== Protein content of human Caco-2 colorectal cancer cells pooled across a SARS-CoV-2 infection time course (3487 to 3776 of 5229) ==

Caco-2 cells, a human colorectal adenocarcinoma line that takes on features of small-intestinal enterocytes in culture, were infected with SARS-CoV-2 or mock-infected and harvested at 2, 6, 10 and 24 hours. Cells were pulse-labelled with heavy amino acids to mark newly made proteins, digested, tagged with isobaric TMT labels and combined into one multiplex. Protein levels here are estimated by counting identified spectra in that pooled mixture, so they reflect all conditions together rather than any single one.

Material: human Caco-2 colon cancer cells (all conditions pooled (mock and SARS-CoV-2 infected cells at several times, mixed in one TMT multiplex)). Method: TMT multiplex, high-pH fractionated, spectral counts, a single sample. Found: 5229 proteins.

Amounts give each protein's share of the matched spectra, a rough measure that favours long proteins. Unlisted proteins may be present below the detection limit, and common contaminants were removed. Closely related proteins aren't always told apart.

POLRMT (DNA-directed RNA polymerase, mitochondrial): 52 ppm; ACAD8 (Isobutyryl-CoA dehydrogenase, mitochondrial): 52 ppm; GNAI1 (Guanine nucleotide-binding protein G(i) subunit alpha-1): 52 ppm; XPO4 (Exportin-4): 52 ppm; IER3IP1 (Immediate early response 3-interacting protein 1): 52 ppm; CYP2W1 (Cytochrome P450 2W1): 52 ppm; SPTLC3 (Serine palmitoyltransferase 3): 52 ppm; PIK3CB (Phosphatidylinositol 4,5-bisphosphate 3-kinase catalytic subunit beta isoform): 52 ppm; PEX5 (Peroxisomal targeting signal 1 receptor): 52 ppm.
PPP3R1 (Calcineurin subunit B type 1): 52 ppm; USP48 (Ubiquitin carboxyl-terminal hydrolase 48): 52 ppm; LAMTOR4 (Ragulator complex protein LAMTOR4): 52 ppm; PDE4DIP (Myomegalin): 52 ppm; RBKS (Ribokinase): 52 ppm; TIGAR (Fructose-2,6-bisphosphatase TIGAR): 52 ppm; COX7B (Cytochrome c oxidase subunit 7B, mitochondrial): 52 ppm; CHD2 (Chromodomain-helicase-DNA-binding protein 2): 52 ppm; SCAMP2 (Secretory carrier-associated membrane protein 2): 52 ppm.
PRC1 (Protein regulator of cytokinesis 1): 52 ppm; CENPV (Centromere protein V): 52 ppm; SF3B4 (Splicing factor 3B subunit 4): 52 ppm; SUMO3 (Small ubiquitin-related modifier 3): 52 ppm; SF3B5 (Splicing factor 3B subunit 5): 52 ppm; QRICH1 (Transcriptional regulator QRICH1): 52 ppm; MRTFB (Myocardin-related transcription factor B): 52 ppm; PEX16 (Peroxisomal membrane protein PEX16): 52 ppm; NDUFB11 (NADH dehydrogenase [ubiquinone] 1 beta subcomplex subunit 11, mitochondrial): 52 ppm.
HPF1 (Histone PARylation factor 1): 52 ppm; THG1L (Probable tRNA(His) guanylyltransferase): 52 ppm; MRM3 (rRNA methyltransferase 3, mitochondrial): 52 ppm; PCIF1 (mRNA (2'-O-methyladenosine-N(6)-)-methyltransferase): 52 ppm; ADPGK (ADP-dependent glucokinase): 52 ppm; PAAF1 (Proteasomal ATPase-associated factor 1): 52 ppm; SLC29A1 (Equilibrative nucleoside transporter 1): 52 ppm; TIMM23 (Mitochondrial import inner membrane translocase subunit Tim23): 52 ppm; NDUFA2 (NADH dehydrogenase [ubiquinone] 1 alpha subcomplex subunit 2): 52 ppm.
GLA (Alpha-galactosidase A): 52 ppm; SPCS3 (Signal peptidase complex subunit 3): 52 ppm; SMAD5 (Mothers against decapentaplegic homolog 5): 52 ppm; ACOT11 (Acyl-coenzyme A thioesterase 11): 52 ppm; RAP2B (Ras-related protein Rap-2b): 52 ppm; UBE2Q1 (Ubiquitin-conjugating enzyme E2 Q1): 52 ppm; CHD8 (Chromodomain-helicase-DNA-binding protein 8): 52 ppm; NAALAD2 (N-acetylated-alpha-linked acidic dipeptidase 2): 52 ppm; KTI12 (Protein KTI12 homolog): 52 ppm.
DAPK3 (Death-associated protein kinase 3): 52 ppm; GPAT3 (Glycerol-3-phosphate acyltransferase 3): 52 ppm; GAMT (Guanidinoacetate N-methyltransferase): 52 ppm; RIDA (2-iminobutanoate/2-iminopropanoate deaminase): 52 ppm; AGFG1 (Arf-GAP domain and FG repeat-containing protein 1): 52 ppm; NUDT2 (Bis(5'-nucleosyl)-tetraphosphatase [asymmetrical]): 52 ppm; GSK3A (Glycogen synthase kinase-3 alpha): 52 ppm; BCKDHB (2-oxoisovalerate dehydrogenase subunit beta, mitochondrial): 52 ppm; UBL5 (Ubiquitin-like protein 5): 52 ppm.
BRI3BP (BRI3-binding protein): 52 ppm; PVR (Poliovirus receptor): 52 ppm; NSD2 (Histone-lysine N-methyltransferase NSD2): 52 ppm; STX18 (Syntaxin-18): 52 ppm; CHD3 (Chromodomain-helicase-DNA-binding protein 3): 52 ppm; SLC26A6 (Solute carrier family 26 member 6): 52 ppm; SPRYD4 (SPRY domain-containing protein 4): 52 ppm; PDPK1 (3-phosphoinositide-dependent protein kinase 1): 52 ppm; RAB4A (Ras-related protein Rab-4A): 52 ppm.
PPFIBP2 (Liprin-beta-2): 52 ppm; GNG5 (Guanine nucleotide-binding protein G(I)/G(S)/G(O) subunit gamma-5): 52 ppm; SLC25A12 (Electrogenic aspartate/glutamate antiporter SLC25A12, mitochondrial): 52 ppm; ATAD3B (ATPase family AAA domain-containing protein 3B): 52 ppm; FBXL18 (F-box/LRR-repeat protein 18): 52 ppm; PDK3 ([Pyruvate dehydrogenase (acetyl-transferring)] kinase isozyme 3, mitochondrial): 52 ppm; NUDT16L1 (Tudor-interacting repair regulator protein): 52 ppm; EMC4 (ER membrane protein complex subunit 4): 52 ppm; UBE2C (Ubiquitin-conjugating enzyme E2 C): 52 ppm.
PTRHD1 (Putative peptidyl-tRNA hydrolase PTRHD1): 52 ppm; OGFOD1 (Prolyl 3-hydroxylase OGFOD1): 52 ppm; URGCP (Up-regulator of cell proliferation): 52 ppm; SREK1 (Splicing regulatory glutamine/lysine-rich protein 1): 52 ppm; BRK1 (Protein BRICK1): 52 ppm; DIMT1 (Dimethyladenosine transferase): 52 ppm; OSBPL2 (Oxysterol-binding protein-related protein 2): 52 ppm; ASCC2 (Activating signal cointegrator 1 complex subunit 2): 52 ppm; PAXX (Protein PAXX): 52 ppm.
HGH1 (Protein HGH1 homolog): 52 ppm; DNAJC1 (DnaJ homolog subfamily C member 1): 52 ppm; MMAB (Corrinoid adenosyltransferase MMAB): 52 ppm; COA7 (Cytochrome c oxidase assembly factor 7): 52 ppm; PLCD3 (1-phosphatidylinositol 4,5-bisphosphate phosphodiesterase delta-3): 52 ppm; RP2 (Protein XRP2): 52 ppm; ANKMY2 (Ankyrin repeat and MYND domain-containing protein 2): 52 ppm; KLHDC4 (Kelch domain-containing protein 4): 52 ppm; NOP9 (Nucleolar protein 9): 52 ppm.
EIF1AD (Probable RNA-binding protein EIF1AD): 52 ppm; GOLGA7 (Golgin subfamily A member 7): 52 ppm; CD109 (CD109 antigen): 52 ppm; WDR74 (WD repeat-containing protein 74): 52 ppm; TERF2 (Telomeric repeat-binding factor 2): 52 ppm; HSF1 (Heat shock factor protein 1): 52 ppm; GPC1 (Glypican-1): 52 ppm; NAGA (Alpha-N-acetylgalactosaminidase): 52 ppm; THOC6 (THO complex subunit 6): 52 ppm.
NT5C (5'(3')-deoxyribonucleotidase, cytosolic type): 52 ppm; IVNS1ABP (Influenza virus NS1A-binding protein): 52 ppm; MAGI1 (Membrane-associated guanylate kinase, WW and PDZ domain-containing protein 1): 52 ppm; GOLGA1 (Golgin subfamily A member 1): 52 ppm; MAPKAPK3 (MAP kinase-activated protein kinase 3): 52 ppm; DOCK6 (Dedicator of cytokinesis protein 6): 52 ppm; NAA16 (N-alpha-acetyltransferase 16, NatA auxiliary subunit): 52 ppm; MORF4L1 (Mortality factor 4-like protein 1): 52 ppm; ATP5PF (ATP synthase peripheral stalk subunit F6, mitochondrial): 52 ppm.
MAZ (Myc-associated zinc finger protein): 52 ppm; COMMD6 (COMM domain-containing protein 6): 52 ppm; SLC35F6 (Solute carrier family 35 member F6): 52 ppm; AP3S1 (AP-3 complex subunit sigma-1): 52 ppm; UBAP1 (Ubiquitin-associated protein 1): 52 ppm; DBR1 (Lariat debranching enzyme): 52 ppm; GGA2 (ADP-ribosylation factor-binding protein GGA2): 52 ppm; ELP3 (Elongator complex protein 3): 52 ppm; NECTIN2 (Nectin-2): 52 ppm.
PIK3R1 (Phosphatidylinositol 3-kinase regulatory subunit alpha): 52 ppm; ATG7 (Ubiquitin-like modifier-activating enzyme ATG7): 52 ppm; FOXRED1 (FAD-dependent oxidoreductase domain-containing protein 1): 52 ppm; CRYZL1 (Quinone oxidoreductase-like protein 1): 52 ppm; TUBGCP3 (Gamma-tubulin complex component 3): 52 ppm; ZDHHC5 (Palmitoyltransferase ZDHHC5): 52 ppm; GALNT6 (Polypeptide N-acetylgalactosaminyltransferase 6): 52 ppm; CDK4 (Cyclin-dependent kinase 4): 52 ppm; PKLR (Pyruvate kinase PKLR): 52 ppm.
FRK (Tyrosine-protein kinase FRK): 52 ppm; DDX52 (Probable ATP-dependent RNA helicase DDX52): 52 ppm; AURKA (Aurora kinase A): 52 ppm; EMC8 (ER membrane protein complex subunit 8): 52 ppm; SIPA1L3 (Signal-induced proliferation-associated 1-like protein 3): 52 ppm; N4BP1 (NEDD4-binding protein 1): 52 ppm; ERAL1 (GTPase Era, mitochondrial): 52 ppm; ITGA3 (Integrin alpha-3): 52 ppm; GYG1 (Glycogenin-1): 52 ppm.
USP22 (Ubiquitin carboxyl-terminal hydrolase 22): 52 ppm; NECAP1 (Adaptin ear-binding coat-associated protein 1): 52 ppm; ARMH3 (Armadillo-like helical domain-containing protein 3): 52 ppm; STX4 (Syntaxin-4): 52 ppm; GABARAPL2 (Gamma-aminobutyric acid receptor-associated protein-like 2): 52 ppm; OARD1 (ADP-ribose glycohydrolase OARD1): 52 ppm; ANAPC5 (Anaphase-promoting complex subunit 5): 52 ppm; BCAP29 (B-cell receptor-associated protein 29): 52 ppm; GULP1 (PTB domain-containing engulfment adapter protein 1): 52 ppm.
DDX28 (Probable ATP-dependent RNA helicase DDX28): 52 ppm; MRPL40 (Large ribosomal subunit protein mL40): 52 ppm; SLC25A22 (Mitochondrial glutamate carrier 1): 52 ppm; RABEP2 (Rab GTPase-binding effector protein 2): 52 ppm; TP53RK (EKC/KEOPS complex subunit TP53RK): 52 ppm; NSUN5 (28S rRNA (cytosine-C(5))-methyltransferase): 52 ppm; ZMAT2 (Zinc finger matrin-type protein 2): 52 ppm; TOE1 (Target of EGR1 protein 1): 52 ppm; COQ8B (Atypical kinase COQ8B, mitochondrial): 52 ppm.
TMEM263 (Transmembrane protein 263): 52 ppm; CCDC12 (Coiled-coil domain-containing protein 12): 52 ppm; MOB4 (MOB-like protein phocein): 52 ppm; NFU1 (NFU1 iron-sulfur cluster scaffold homolog, mitochondrial): 52 ppm; LAMTOR3 (Ragulator complex protein LAMTOR3): 52 ppm; RBBP5 (Retinoblastoma-binding protein 5): 52 ppm; PTPN6 (Tyrosine-protein phosphatase non-receptor type 6): 52 ppm; DGAT1 (Diacylglycerol O-acyltransferase 1): 52 ppm; SP100 (Nuclear autoantigen Sp-100): 52 ppm.
METAP2 (Methionine aminopeptidase 2): 52 ppm; ITGA1 (Integrin alpha-1): 52 ppm; SQLE (Squalene monooxygenase): 52 ppm; DCAF6 (DDB1- and CUL4-associated factor 6): 52 ppm; REEP4 (Receptor expression-enhancing protein 4): 52 ppm; THOC7 (THO complex subunit 7): 52 ppm; RICTOR (Rapamycin-insensitive companion of mTOR): 52 ppm; NDUFAF1 (Complex I intermediate-associated protein 30, mitochondrial): 52 ppm; RSRC2 (Arginine/serine-rich coiled-coil protein 2): 52 ppm.
SPATS2 (Spermatogenesis-associated serine-rich protein 2): 52 ppm; THNSL1 (Threonine synthase-like 1): 52 ppm; PARD3 (Partitioning defective 3 homolog): 52 ppm; METTL2B (tRNA N(3)-cytidine methyltransferase METTL2B): 52 ppm; FAM118B (Protein FAM118B): 52 ppm; KAT7 (Histone acetyltransferase KAT7): 52 ppm; ATP6V0A2 (V-type proton ATPase 116 kDa subunit a 2): 52 ppm; EXOC6 (Exocyst complex component 6): 52 ppm; UBFD1 (Ubiquitin domain-containing protein UBFD1): 52 ppm.
MGAT1 (Alpha-1,3-mannosyl-glycoprotein 2-beta-N-acetylglucosaminyltransferase): 52 ppm; CKS1B (Cyclin-dependent kinases regulatory subunit 1): 52 ppm; RRAGA (Ras-related GTP-binding protein A): 52 ppm; RREB1 (Ras-responsive element-binding protein 1): 52 ppm; RPE (Ribulose-phosphate 3-epimerase): 52 ppm; NACC1 (Nucleus accumbens-associated protein 1): 52 ppm; NTPCR (Cancer-related nucleoside-triphosphatase): 52 ppm; NDUFAF3 (NADH dehydrogenase [ubiquinone] 1 alpha subcomplex assembly factor 3): 52 ppm; UBA5 (Ubiquitin-like modifier-activating enzyme 5): 52 ppm.
GPN1 (GPN-loop GTPase 1): 52 ppm; BRMS1 (Breast cancer metastasis-suppressor 1): 52 ppm; BSDC1 (BSD domain-containing protein 1): 52 ppm; PTRH2 (Peptidyl-tRNA hydrolase 2, mitochondrial): 52 ppm; C1GALT1 (Glycoprotein-N-acetylgalactosamine 3-beta-galactosyltransferase 1): 52 ppm; CERS6 (Ceramide synthase 6): 52 ppm; BOLA3 (BolA-like protein 3): 52 ppm; POLR2C (DNA-directed RNA polymerase II subunit RPB3): 52 ppm; RECQL5 (ATP-dependent DNA helicase Q5): 52 ppm.
RBBP9 (Serine hydrolase RBBP9): 52 ppm; ZNRD2 (Protein ZNRD2): 52 ppm; PRTFDC1 (Phosphoribosyltransferase domain-containing protein 1): 52 ppm; YTHDF2 (YTH domain-containing family protein 2): 52 ppm; N4BP2 (NEDD4-binding protein 2): 52 ppm; ETFDH (Electron transfer flavoprotein-ubiquinone oxidoreductase, mitochondrial): 52 ppm; KPNA3 (Importin subunit alpha-4): 52 ppm; SCAMP4 (Secretory carrier-associated membrane protein 4): 52 ppm; NOA1 (Nitric oxide-associated protein 1): 52 ppm.
DENND10 (DENN domain-containing protein 10): 52 ppm; UTP25 (U3 small nucleolar RNA-associated protein 25 homolog): 52 ppm; VIRMA (Protein virilizer homolog): 52 ppm; ACAD10 (Acyl-CoA dehydrogenase family member 10): 52 ppm; POGLUT2 (Protein O-glucosyltransferase 2): 52 ppm; MLKL (Mixed lineage kinase domain-like protein): 52 ppm; NPEPL1 (Probable aminopeptidase NPEPL1): 52 ppm; NPNT (Nephronectin): 52 ppm; SLC12A2 (Solute carrier family 12 member 2): 52 ppm.
CTDSPL2 (CTD small phosphatase-like protein 2): 52 ppm; CNNM3 (Metal transporter CNNM3): 52 ppm; MRC2 (C-type mannose receptor 2): 52 ppm; EIF2AK4 (eIF-2-alpha kinase GCN2): 52 ppm; PAK1IP1 (p21-activated protein kinase-interacting protein 1): 52 ppm; MADD (MAP kinase-activating death domain protein): 52 ppm; EEFSEC (Selenocysteine-specific elongation factor): 52 ppm; TRMT11 (tRNA (guanine(10)-N(2))-methyltransferase TRMT11): 52 ppm; TDRD7 (Tudor domain-containing protein 7): 52 ppm.
QKI (KH domain-containing RNA-binding protein QKI): 52 ppm; GGT7 (Glutathione hydrolase 7): 52 ppm; RFX5 (DNA-binding protein RFX5): 52 ppm; EIF2D (Eukaryotic translation initiation factor 2D): 52 ppm; CUTC (Copper homeostasis protein cutC homolog): 52 ppm; MYD88 (Myeloid differentiation primary response protein MyD88): 52 ppm; COL5A1 (Collagen alpha-1(V) chain): 52 ppm; APIP (Methylthioribulose-1-phosphate dehydratase): 52 ppm; ERGIC2 (Endoplasmic reticulum-Golgi intermediate compartment protein 2): 52 ppm.
SAAL1 (Protein SAAL1): 52 ppm; TMEM14C (Transmembrane protein 14C): 52 ppm; FAU (Ubiquitin-like FUBI-ribosomal protein eS30 fusion protein): 52 ppm; ELP2 (Elongator complex protein 2): 52 ppm; ZC3HC1 (Zinc finger C3HC-type protein 1): 52 ppm; URI1 (Unconventional prefoldin RPB5 interactor 1): 52 ppm; RNF123 (E3 ubiquitin-protein ligase RNF123): 52 ppm; PALM (Paralemmin-1): 52 ppm; TMEM181 (Transmembrane protein 181): 52 ppm.
EI24 (Etoposide-induced protein 2.4 homolog): 44 ppm; SPINT2 (Kunitz-type protease inhibitor 2): 44 ppm; RAF1 (RAF proto-oncogene serine/threonine-protein kinase): 44 ppm; ABRAXAS2 (BRISC complex subunit Abraxas 2): 44 ppm; CBL (E3 ubiquitin-protein ligase CBL): 44 ppm; CD151 (CD151 antigen): 44 ppm; BCAT1 (Branched-chain-amino-acid aminotransferase, cytosolic): 44 ppm; NHP2 (H/ACA ribonucleoprotein complex subunit 2): 44 ppm; ERCC6L (DNA excision repair protein ERCC-6-like): 44 ppm.
DPY19L1 (Protein C-mannosyl-transferase DPY19L1): 44 ppm; RIPOR1 (Rho family-interacting cell polarization regulator 1): 44 ppm; FAM234A (Protein FAM234A): 44 ppm; TMEM126A (Transmembrane protein 126A): 44 ppm; LDHD (Probable D-lactate dehydrogenase, mitochondrial): 44 ppm; ZGPAT (Zinc finger CCCH-type with G patch domain-containing protein): 44 ppm; CES2 (Cocaine esterase): 44 ppm; PEX14 (Peroxisomal membrane protein PEX14): 44 ppm; GNA13 (Guanine nucleotide-binding protein subunit alpha-13): 44 ppm.
C1orf198 (Uncharacterized protein C1orf198): 44 ppm; TUFT1 (Tuftelin): 44 ppm; ENY2 (Transcription and mRNA export factor ENY2): 44 ppm; SLC17A5 (Sialin): 44 ppm; CZIB (CXXC motif containing zinc binding protein): 44 ppm; LCMT1 (Leucine carboxyl methyltransferase 1): 44 ppm; WASHC3 (WASH complex subunit 3): 44 ppm; GMPPB (Mannose-1-phosphate guanylyltransferase catalytic subunit beta): 44 ppm; MRPS18B (Small ribosomal subunit protein mS40): 44 ppm.
TSPYL1 (Testis-specific Y-encoded-like protein 1): 44 ppm; DOHH (Deoxyhypusine hydroxylase): 44 ppm; CAV1 (Caveolin-1): 44 ppm; SLC25A16 (Solute carrier family 25 member 16): 44 ppm; RCC1L (RCC1-like G exchanging factor-like protein): 44 ppm; SMPDL3B (Acid sphingomyelinase-like phosphodiesterase 3b): 44 ppm; DDX49 (Probable ATP-dependent RNA helicase DDX49): 44 ppm; AGPAT1 (1-acyl-sn-glycerol-3-phosphate acyltransferase alpha): 44 ppm; CCNK (Cyclin-K): 44 ppm.
ASDURF (ASNSD1 upstream open reading frame protein): 44 ppm; TIAL1 (Nucleolysin TIAR): 44 ppm; CLEC16A (Protein CLEC16A): 44 ppm; SC5D (Lathosterol oxidase): 44 ppm; TFB2M (Dimethyladenosine transferase 2, mitochondrial): 44 ppm; RSRC1 (Serine/Arginine-related protein 53): 44 ppm; SLMAP (Sarcolemmal membrane-associated protein): 44 ppm; TRIM26 (Tripartite motif-containing protein 26): 44 ppm; JAK1 (Tyrosine-protein kinase JAK1): 44 ppm.
SBNO1 (Protein strawberry notch homolog 1): 44 ppm; SMIM20 (Small integral membrane protein 20): 44 ppm.